**XP_003127676.1 (EF-hand domain-containing protein D2), Sus scrofa**

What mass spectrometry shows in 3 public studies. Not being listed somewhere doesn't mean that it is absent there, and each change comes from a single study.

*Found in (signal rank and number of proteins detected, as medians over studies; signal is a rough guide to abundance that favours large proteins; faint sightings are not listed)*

  skeletal muscle; rank 580 of 2100 (1 study)
  muscle satellite cells; rank 820 of 2700 (1 study)

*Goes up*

  skeletal muscle of domestic pigs | DMD exon 52 deletion vs wild type, younger than 1 week | 3.7x (n=4)